Title: Slc8a1 – Sodium/calcium exchanger 1, Mus musculus [P70414]

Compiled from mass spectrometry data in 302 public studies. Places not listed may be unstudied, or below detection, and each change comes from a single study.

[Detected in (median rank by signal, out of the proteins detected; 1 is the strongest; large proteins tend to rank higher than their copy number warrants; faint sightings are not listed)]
thalamus — #490 of 5200 (2 studies, 340 to 640)
heart infarct border zone — #420 of 2900 (1 study)
hippocampal neurons — #670 of 7300 (2 studies, 600 to 740)
left atrium — #580 of 5300 (2 studies, 560 to 590)
cultured hippocampal neurons — #530 of 4400 (1 study)
right atrium — #610 of 5500 (2 studies, 590 to 630)
cardiac outflow tract — #670 of 6200 (1 study)
medial prefrontal cortex — #430 of 2400 (1 study)
primary neurons — #860 of 9200 (1 study)
heart left ventricle — #450 of 2500 (6 studies, 220 to 760)
right ventricle — #660 of 4800 (4 studies, 620 to 1000)
mixed forebrain culture — #560 of 3300 (1 study)
dentate gyrus — #620 of 3800 (2 studies, 600 to 650)
hypothalamus — #780 of 6000 (7 studies, 550 to 3600)
cardiomyocytes — #450 of 1800 (3 studies, 380 to 570)
left ventricle — #740 of 4700 (6 studies, 570 to 1000)
heart — #650 of 3400 (35 studies, middle half 530 to 750)
hippocampus — #820 of 4100 (47 studies, middle half 590 to 940)
brain — #940 of 5000 (43 studies, middle half 730 to 1400)
prefrontal cortex — #960 of 5100 (3 studies, 570 to 1700)
cerebral cortex — #1100 of 4800 (14 studies, middle half 740 to 1200)
corpus callosum — #1100 of 5100 (2 studies)
olfactory bulb — #960 of 3600 (3 studies, 600 to 1200)
mesangial cells — #960 of 3500 (1 study)
striatum — #1300 of 5700 (7 studies, 980 to 2400)
ventral tegmental area — #980 of 3200 (1 study)
forebrain — #1200 of 4700 (2 studies, 740 to 1600)
nucleus accumbens — #1000 of 3400 (2 studies, 760 to 1300)
frontal cortex — #1100 of 4200 (3 studies, 880 to 1400)
Purkinje cells — #950 of 2600 (1 study)
hippocampal CA pyramidal cell layer — #1200 of 3800 (1 study)
kidney — #1400 of 5200 (22 studies, middle half 1100 to 2000)
brainstem — #1400 of 5000 (2 studies, 1100 to 1700)
muscle — #1200 of 3500 (1 study)
neural retina — #1600 of 6200 (2 studies, 1200 to 2000)
retina — #1400 of 4600 (8 studies, middle half 1400 to 1700)
cortical neurons — #1400 of 4800 (8 studies, middle half 1300 to 1700)
thoracic aorta — #1900 of 7900 (1 study)
medial forebrain bundle — #830 of 1500 (1 study)
motor cortex — #1000 of 2100 (1 study)
kidney tubules — #1700 of 6100 (2 studies, 1600 to 1900)
hippocampal graft (Homo sapiens with Mus musculus) — #2000 of 7600 (1 study)
circle of Willis — #1500 of 4000 (1 study)
ventral mesencephalon — #890 of 1500 (1 study)
cortex — #1500 of 4200 (3 studies, 990 to 1700)
caudate putamen — #920 of 1500 (1 study)
glomeruli — #2400 of 9700 (1 study)
cerebellum — #1500 of 3600 (11 studies, middle half 1400 to 1700)
kidney glomerulus — #2500 of 8800 (1 study)
spinal cord — #1500 of 3300 (5 studies, 980 to 2200)
dentate gyrus granule cell layer — #1700 of 3700 (1 study)
glomerulus — #2000 of 5100 (4 studies, 1100 to 3500)
aortic root — #1400 of 2400 (1 study)
cortico-hippocampal neurons — #1900 of 3800 (1 study)
bone marrow-derived dendritic cells — #2000 of 3200 (1 study)
cultured microglia — #3000 of 7000 (1 study)
cortical neurons (Mus musculus with West Nile virus) — #2500 of 4800 (1 study)
blood progenitor cells — #3300 of 8300 (1 study)
midbrain — #2600 of 5100 (1 study)
large intestine — #3200 of 7300 (1 study)
ovary — #3300 of 7900 (1 study)
MIN6 cells — #3500 of 8300 (1 study)
head — #2900 of 5800 (1 study)
colon — #3100 of 6000 (4 studies, 1300 to 4800)
spinal cord macrophages — #3700 of 8400 (1 study)
inhibitory forebrain neurons — #2500 of 3800 (1 study)
podocytes — #3600 of 7400 (1 study)
astrocytes — #3300 of 6200 (1 study)
quadriceps muscle — #2700 of 4000 (1 study)
microglia — #3500 of 6700 (2 studies, 3200 to 3900)
stomach — #3800 of 7700 (3 studies, 3600 to 4500)
gonadal white adipocytes — #3800 of 7600 (1 study)
spleen — #4000 of 8200 (4 studies, 3000 to 5600)
small intestine — #3900 of 6900 (1 study)
muscle stem cells — #4000 of 6900 (1 study)
lung — #4400 of 7900 (7 studies, 1900 to 6200)
jejunum — #4500 of 7600 (2 studies, 2600 to 6300)
splenic red pulp macrophages — #4200 of 6400 (1 study)
intestine — #4700 of 7800 (2 studies, 4600 to 4700)
lung fibroblasts — #4700 of 7100 (1 study)
pancreatic islets — #5300 of 8500 (2 studies, 5300 to 5400)
subcutaneous adipose tissue — #5500 of 8700 (1 study)
visceral adipose tissue — #6000 of 8700 (1 study)

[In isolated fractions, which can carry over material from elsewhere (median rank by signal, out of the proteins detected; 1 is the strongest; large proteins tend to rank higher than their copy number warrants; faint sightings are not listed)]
cerebral cortex, synaptoneurosomes — #360 of 8600 (1 study)
forebrain, integral membranes — #200 of 1900 (1 study)
hippocampus, P2 membrane fraction — #240 of 2900 (1 study)
brain, synaptic vesicles — #260 of 3100 (1 study)
heart, integral membranes — #150 of 1100 (1 study)
heart left ventricle, soluble fraction — #310 of 3800 (1 study)
brain, membranes — #320 of 3900 (3 studies, 260 to 650)
hippocampus, synaptosomes — #380 of 4800 (5 studies, 290 to 670)
heart, membranes — #350 of 3800 (2 studies, 330 to 360)
cerebral cortex, synaptosomes — #460 of 6400 (2 studies, 350 to 570)
hippocampus, autophagic vesicles — #260 of 1800 (1 study)
hippocampus, synaptic membranes — #340 of 2900 (1 study)
brain, synaptosomes — #290 of 1800 (1 study)
retina, membranes — #540 of 4200 (1 study)
brain, synaptoneurosomes — #600 of 4300 (1 study)
hippocampus, FACS-sorted mossy fiber synaptosomes — #460 of 2400 (1 study)
brain, extracellular vesicles — #440 of 2100 (3 studies, 300 to 510)
prefrontal cortex, synaptic membranes — #560 of 3100 (1 study)
striatum, synaptosomes — #930 of 7800 (1 study)
kidney, integral membranes — #480 of 1700 (1 study)
synaptosomes — #640 of 3000 (1 study)
cerebellum, synaptic membranes — #670 of 3000 (1 study)
frontal cortex, synaptosomes — #680 of 3000 (1 study)
heart, mitochondria — #630 of 2500 (2 studies, 430 to 830)
striatum synaptosomes, synaptosomes — #640 of 2500 (1 study)
hippocampus, cytosol — #1100 of 7800 (1 study)
cerebral cortex, cytosol — #1200 of 8200 (1 study)
heart, decellularized extracellular matrix — #670 of 2600 (1 study)
striatum, synaptic membranes — #690 of 2700 (2 studies, 490 to 880)
cortical neuron neurites, neurites — #980 of 4500 (1 study)
inferior colliculus, synaptosome-enriched P2 fraction — #1000 of 4700 (1 study)
brain and spinal cord, myelin — #1000 of 4400 (1 study)
brain, mitochondria — #870 of 3100 (1 study)
cortical neuron soma, soma — #1400 of 5800 (1 study)

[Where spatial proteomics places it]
plasma membrane — cortical neurons

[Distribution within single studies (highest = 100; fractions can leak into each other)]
mesangial cells 100, glomerular endothelial cells 8
skeletal muscle 100, telencephalon 77, cerebellum 59, lung 51, down to liver 25
brain 100, kidney 47, liver 22
kidney 100
cultured microglia 100, microglia 12, BV-2 cells 6
brain 100, kidney 51, liver 25
brain 100, heart 65, kidney 24, bone marrow 21, down to gonadal adipose tissue 7
dorsal spinal cord 100, dorsal root ganglion 3
septum 100, hippocampus 83, olfactory bulb 78, striatum 76, down to cerebellum 39

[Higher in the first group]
Compound 27 Elovl1 inhibitor (5 days) vs vehicle, in cytoplasmic fraction of bone marrow cells from INR leukemic mice co-cultured with bone marrow endothelial cells: 1.8× (n=3)
CYLD-deficient vs wild-type, day 4 of reprogramming, in mouse embryonic fibroblasts and early iPSC colonies during reprogramming with Yamanaka factors: quantified only in KO day 4 (n=3)
high-fat diet-induced obesity vs chow-fed control, in inguinal white adipose tissue of adult male C57BL/6J mice: 2.7× (n=5)
4 weeks vs 1 week of age, in kidney of C57BL/6J mice: 1.7× (n=10)
32 °C vs 37 °C, both in 350 mOsm/l medium, in quiescent primary lung fibroblasts from mice, grown to confluence in culture: 1.4× (n=2)
E17 vs E15.5, in polysome fraction from neocortex of CD-1 mice: 1.9× (n=3)

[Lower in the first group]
CRM12 C. rodentium-attached cells (6 dpi) vs uninfected, in EpCAM+ colonic epithelial cells sorted from distal colon of C57BL/6 mice: 1.5× (n=3)
day 3 vs day 0 of reprogramming, wild-type, in mouse embryonic fibroblasts and early iPSC colonies during reprogramming with Yamanaka factors: 2.4× (n=3)
day 3 vs day 0 of reprogramming, CYLD-deficient, in mouse embryonic fibroblasts and early iPSC colonies during reprogramming with Yamanaka factors: 2.1× (n=3)
wild-type Citrobacter rodentium infection vs uninfected, in intestinal epithelial cells isolated from the colon of mice: 1.7× (n=2)
unilateral ureteral obstruction vs sham operation, in kidney of adult mice: quantified only in Sham (n=5)
CCl4 vs olive oil control, in liver of male C57BL/6 mice: 1.5× (n=3)
beta-cell Vps41 knockout vs floxed control, in pancreatic islets of female mice: 2.5× (n=3)
Mfn2 knockout vs control, at 8 weeks, in YFP-high sorted Purkinje neurons of mice: 2× (n=3)

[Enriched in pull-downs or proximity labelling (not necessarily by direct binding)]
astrocyte TurboID endfoot pull-down vs tdTomato control pull-down, both PBS-injected, in streptavidin pull-downs of biotinylated proteins from isolated cortical blood vessels of adult mice with astrocyte-specific AAV expression: 2.6× (n=3)
astrocyte TurboID endfoot pull-down vs tdTomato control pull-down, both LPS-injected, in streptavidin pull-downs of biotinylated proteins from isolated cortical blood vessels of adult mice with astrocyte-specific AAV expression: 3.2× (n=3)
APEX2 labeling vs APEX2-negative control, in streptavidin pull-downs from striatum of adult mice with APEX2 expressed in dopaminergic neurons: quantified only in Str APEX2 (n=4)

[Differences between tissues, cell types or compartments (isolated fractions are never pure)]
brain capillary fraction vs whole brain lysate, in Mus musculus: 8.7× lower (n=4)
cerebellum vs hippocampus, males, in Mus musculus synaptic membranes: 2× lower (n=4)
cerebellum vs frontal cortex, in Mus musculus: 1.6× lower (n=8)
dorsal spinal cord vs dorsal root ganglia, in Mus musculus: 31× higher (n=6)
heart vs skeletal muscle, in Mus musculus: 2.7× lower (n=4)
kidney vs brain, in Mus musculus: 2.2× lower (n=2)
kidney vs brain, in Mus musculus: 2× lower (n=2)
kidney vs liver, ZT4, in Mus musculus nuclear extract: quantified only in Kidney ZT4 (n=3)
liver vs brain, in Mus musculus: 4.6× lower (n=2)
liver vs brain, in Mus musculus: 4.1× lower (n=2)
lung vs kidney, in Mus musculus: quantified only in kidney (n=3)
mesangial cells vs endothelial cells, in Mus musculus: 13× higher (n=5)

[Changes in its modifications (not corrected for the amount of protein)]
S282 phosphorylation (P70414): 32 °C vs 37 °C, both in 350 mOsm/l medium, in quiescent primary lung fibroblasts from mice, grown to confluence in culture: 2× higher (n=2)
S389 phosphorylation (P70414): high KCl (56 mM, 5 min) vs low KCl (5.6 mM, 5 min), in cultured hippocampal neurons from mouse embryos (DIV21): 1.7× lower (n=4)
S389 phosphorylation (P70414): TrkC D240A;D242A knock-in vs wild type, in hippocampus of 4-week-old mice: 1.4× higher (n=4)